# SIDT1 – SID1 transmembrane family member 1 in Homo sapiens

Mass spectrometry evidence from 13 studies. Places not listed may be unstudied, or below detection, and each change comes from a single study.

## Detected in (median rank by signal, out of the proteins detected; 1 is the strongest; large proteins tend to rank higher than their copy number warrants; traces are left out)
• pheochromocytoma cells — rank 820 of 3600 (1 study)
• platelets — rank 2000 of 3800 (2 studies, 1100 to 2800)
• blood platelets — rank 2300 of 3700 (2 studies, 2000 to 2700)
• sperm — rank 3500 of 6800 (2 studies, 2900 to 4200)
• pancreatic islets — rank 4200 of 6900 (1 study)
• PC-3 cells — rank 5500 of 9000 (1 study)
• prefrontal cortex — rank 5700 of 8500 (1 study)

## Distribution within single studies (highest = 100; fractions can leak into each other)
• HCC1419 cells 100, MCF7 cells 92, T47D cells 66, BT-20 cells 15, down to SUM149PT cells 10
• COG-LL-355h cells 100, COG-LL-356h cells 86, TALL-104 cells 70, NALM-16 cells 55, down to Jurkat cells 5

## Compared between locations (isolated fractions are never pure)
• density fraction 7 (mitochondria-enriched EVs) vs fraction 4 (endo-lysosomal-enriched EVs) [extracellular vesicles isolated by density gradient from postmortem brain tissue of individuals with Alzheimer's disease]: 1.7× lower (n=8)